Rattus norvegicus Ccdc137 Coiled-coil domain containing 137 [M0RAS3]

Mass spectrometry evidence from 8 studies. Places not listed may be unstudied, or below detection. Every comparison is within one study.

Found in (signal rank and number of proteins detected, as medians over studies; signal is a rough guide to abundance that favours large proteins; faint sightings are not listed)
R28 cells	no. 1600 of 4200 (1 study)
INS-1 cells	no. 2000 of 5000 (1 study)
INS-1E cells	no. 4700 of 10000 (1 study)
heart primordium	no. 4200 of 7200 (1 study)
primitive heart tube	no. 4900 of 7100 (1 study)

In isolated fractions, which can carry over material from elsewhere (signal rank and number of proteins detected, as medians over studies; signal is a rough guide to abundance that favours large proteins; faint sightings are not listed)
INS-1E cells, nucleus	no. 2000 of 9300 (1 study)

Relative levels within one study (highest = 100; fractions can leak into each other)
fractions of INS-1E cells: nucleus 100, membranes 42, whole 22, cytoplasm 5

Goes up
Tbx18 transduction vs GFP transduction, in neonatal rat ventricular myocytes in culture: 1.3× (n=5)

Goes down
3 days of differentiation vs undifferentiated myoblasts, in membrane-enriched fraction of rat L6 myoblast cell line differentiated into myotubes: 1.5× (n=3)
7-day myotubes vs undifferentiated myoblasts, in membrane-enriched fraction of rat L6 myoblast cell line differentiated into myotubes: 1.3× (n=3)

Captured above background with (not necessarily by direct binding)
Lys63-ubiquitin pull-down vs control pull-down, in pull-downs from primary rat cortical neuron cultures: 62× (n=3)
Cypher-BioID2 pull-down vs BioID2 alone, in streptavidin pull-downs of biotinylated proteins from neonatal rat ventricular cardiomyocytes expressing BioID2: 3.9× (n=3)

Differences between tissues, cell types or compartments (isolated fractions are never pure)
cytoplasm vs total lysate, in Rattus norvegicus INS-1E cells: 6.9× lower (n=3)
membrane fraction vs total lysate, in Rattus norvegicus INS-1E cells: 1.5× higher (n=3)
nucleus vs total lysate, in Rattus norvegicus INS-1E cells: 4.3× higher (n=3)